== Arabidopsis thaliana PEX4 Protein PEROXIN-4 ==

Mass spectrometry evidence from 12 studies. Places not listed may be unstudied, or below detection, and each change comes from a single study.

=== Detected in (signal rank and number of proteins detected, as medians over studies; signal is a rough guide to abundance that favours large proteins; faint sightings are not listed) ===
* leaf | rank 2700 of 4300 (1 study)
* seedling | rank 3400 of 6300 (2 studies, 2500 to 4300)
* cell suspension culture | rank 3000 of 4800 (1 study)
* whole plant | rank 4000 of 6500 (3 studies, 2500 to 7100)
* seed | rank 5300 of 7800 (1 study)

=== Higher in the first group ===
* nitrogen starvation vs control with nitrogen, in atg5 knockout [Arabidopsis thaliana plants]: 4.1× (n=4)
* nitrogen starvation vs control with nitrogen, in atg7 knockout [Arabidopsis thaliana plants]: 3.9× (n=4)
* nitrogen starvation vs control with nitrogen, in atg8 nine-gene mutant [Arabidopsis thaliana plants]: 2.1× (n=4)

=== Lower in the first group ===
* pNHP1 line vs wild type [leaves of 28-day-old Arabidopsis thaliana plants]: 1.9× (n=3)
* Cvi-0 vs Col-0, imbibed seeds, polysomal fraction [seeds of Arabidopsis thaliana accession Cvi-0 vs seeds of Arabidopsis thaliana accession Col-0]: 2.9× (n=3)

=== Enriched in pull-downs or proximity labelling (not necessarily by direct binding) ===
* CASP1-TurboID vs plasma membrane TurboID (SYP122) [streptavidin pull-downs from roots of Arabidopsis thaliana seedlings fed biotin]: quantified only in CASP1-TurboID (n=3)
* PNET1-TurboID pull-down vs wild type [streptavidin pull-downs of biotinylated proteins from 4-day-old Arabidopsis thaliana seedlings]: quantified only in PNET1-TurboID (n=2)